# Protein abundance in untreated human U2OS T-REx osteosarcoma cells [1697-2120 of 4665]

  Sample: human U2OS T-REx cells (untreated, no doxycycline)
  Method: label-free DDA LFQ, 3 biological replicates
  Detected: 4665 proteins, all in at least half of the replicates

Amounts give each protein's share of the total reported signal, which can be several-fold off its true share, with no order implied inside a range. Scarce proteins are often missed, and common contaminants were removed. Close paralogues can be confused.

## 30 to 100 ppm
  ABCF2
  ABCF3
  ABI1
  ACAA1
  ACBD3
  ACSL4
  ACTR10
  ACTR1B
  ACY1
  ADI1
  ADISSP
  AFDN
  AK3
  AK6
  ANKRD17
  AP1M1
  AP3D1
  AP3M1
  APAF1
  ARF6
  ARHGEF7
  ARL8B
  ASPSCR1
  ATAD3A
  ATG7
  ATP2B1
  ATP5PF
  ATP6V1G1
  ATP6V1H
  ATR
  AUP1
  BAIAP2L1
  BAX
  BCAS2
  BICD2
  BID
  BLM
  BRCC3
  BRIX1
  BRK1
  BROX
  BSG
  C12orf57
  C9orf78
  CA2
  CAPG
  CAPRIN1
  CBS
  CCNH
  CDC123
  CDK11B
  CEP43
  CLASP2
  CLINT1
  CLPTM1
  CLTB
  COASY
  COMMD1
  COMMD9
  COPS7A
  CPA4
  CRK
  CRMP1
  CRTAP
  CRYZL1
  CT45A2/CT45A9/CT45A8/…
  CTDP1
  CUL3
  CUL5
  CWC27
  CYB5B
  CZIB
  DCAF1
  DCUN1D1
  DHFR
  DHRS4/DHRS4L1
  DHRS7
  DHX38
  DNAJA4
  DNAJB2
  DNAJC10
  DNAJC2
  DNMBP
  DOCK7
  DPH5
  DPYSL5
  DRAP1
  DRG2
  DTD1
  DTX3L
  DUS2
  DYNLT1
  ECD
  ECHDC1
  ECI2
  EDC3
  EIF2AK2
  ELP1
  ELP3
  EMD
  EPG5
  EPHX1
  EPS8L2
  ERI3
  ERLIN2
  EXOC1
  EXOC4
  EXOC5
  EXOSC4
  FADD
  FAF1
  FAHD1
  FAM114A1
  FAM162A
  FAM210A
  FANCI
  FBXL18
  FBXO22
  FHOD1
  FIS1
  FKBP8
  FMNL1
  FTH1
  FTSJ3
  GABARAPL2
  GAMT
  GAPVD1
  GEMIN4
  GIGYF2
  GINS2
  GINS3
  GIPC1
  GIT1
  GMPPA
  GMPR2
  GNB1
  GNE
  GPN1
  GPX1
  GPX4
  GRWD1
  GSK3B
  GSTK1
  GTF2B
  GTF2I
  GTF3C3
  GTF3C4
  H1-2
  H3BN98, 40S ribosomal protein S15a
  HDGFL2
  HDHD5
  HECTD1
  HGH1
  HK2
  HLTF
  HMMR
  HP1BP3
  HS1BP3
  HSD17B11
  HSP90AB4P
  HSPB8
  HTATIP2
  HTATSF1
  IFT25
  IGF2BP2
  IKBIP
  IMPDH1
  INF2
  IQGAP3
  IRF2BPL
  ISG15
  ISOC1
  ITGA2
  ITGA5
  ITGB5
  JMJD6
  KDM3B
  KIF15
  KIF23
  KIFBP
  KIFC1
  KPNA3
  LACTB2
  LAMTOR5
  LIMA1
  LIN7C
  LLGL1
  LMNB2
  LRRC47
  LSM1
  LSM3
  LSM4
  LSM6
  LUC7L
  LZIC
  MAP1S
  MAP2K4
  MAP3K20
  MAP7D1
  MAPK14
  MAPK3
  MAPKAPK3
  MBNL1
  METAP1
  METAP2
  MFN2
  MLF2
  MLLT11
  MRPL13
  MRPL17
  MRPL22
  MRPL24
  MRPL28
  MRPL3
  MRPL43
  MRPL44
  MRPL45
  MRPL46
  MRPL47
  MRPL50
  MRPL53
  MRPS15
  MRPS17
  MRPS18B
  MRPS26
  MRPS28
  MRPS30
  MRPS35
  MRPS6
  MT1E
  MTOR
  MTR
  MVK
  NCLN
  NDUFA5
  NDUFA6
  NDUFA9
  NDUFS3
  NELFB
  NELFCD
  NELFE
  NENF
  NES
  NFKB1
  NFU1
  NLE1
  NOB1
  NOLC1
  NOSIP
  NPM3
  NRAS
  NT5C
  NTMT1
  NUBP2
  NUCB1
  NUDCD3
  NUDT2
  NUDT9
  NUP50
  NUP54
  NUP62
  NUP88
  NUP98
  OSBPL11
  OSBPL9
  OSGEP
  P4HA1
  PALM2AKAP2
  PARVA
  PCID2
  PDHX
  PDLIM1
  PDLIM2
  PEF1
  PEX14
  PEX19
  PFDN4
  PGP
  PGRMC2
  PHAX
  PICALM
  PIH1D1
  PIN1
  PIP4K2A
  PIP4K2C
  PIP5K1A
  PISD
  PITHD1
  PKN2
  PLOD3
  PMS2
  PMVK
  POGLUT3
  POLA2
  POLDIP2
  POLE3
  POLR2A
  POLR2C
  PPIL1
  PPM1A
  PPP1R8
  PPP4R2
  PRCP
  PRKACA
  PRMT3
  PRPF40A
  PSMB8
  PSMG2
  PSPC1
  PSPH
  PTGR1
  PUM1
  PURB
  QKI
  QTRT1
  RAB11FIP1
  RAB13
  RAB3GAP2
  RAB8A
  RAD23A
  RALA
  RBM22
  RBM26
  RHOG
  RHOT2
  RNF40
  RNGTT
  ROCK1
  RPRD1B
  RTF1
  RTF2
  RTN3
  SAAL1
  SACM1L
  SARNP
  SART1
  SCARB2
  SEC63
  SERF2
  SF3B5
  SF3B6
  SH3BGRL
  SH3GLB1
  SH3GLB2
  SHC1
  SIN3A
  SKIC8
  SLC12A2
  SLC25A22
  SLC39A14
  SMARCAD1
  SMARCE1
  SMG8
  SMTN
  SMU1
  SNAP23
  SNAP29
  SNU13
  SNX27
  SPARC
  SPC25
  SPRYD4
  SRSF11
  SRSF5
  SSRP1
  STAM
  STAU1
  STRN3
  STT3A
  STT3B
  SUCLA2
  SUPT16H
  SYAP1
  SYMPK
  TAX1BP1
  TBC1D4
  TBL1XR1
  TCAF1
  THRAP3
  TIAL1
  TICAM2/TMED7
  TIMM13
  TMED9
  TNPO3
  TNS1
  TOM1
  TOP1
  TOR1B
  TPD52
  TRAPPC3
  TRIM47
  TRIM5
  TRMT6
  TSG101
  TSPYL5
  TTC27
  TTC9C
  TUBB2A
  TUBGCP2
  UBA5
  UBE4B
  UBL5
  UBQLN2
  UFL1
  UQCRB
  UQCRFS1/UQCRFS1P1
  UQCRH/UQCRHL
  URM1
  USP19
  USP22
  USP9X
  VAT1L
  VPS13C
  VPS28
  VPS45
  WDR6
  WDR64
  WDR70
  WNK1
  YRDC
  ZC3HAV1
  ZFP36L1
  ZNF207
  ZNFX1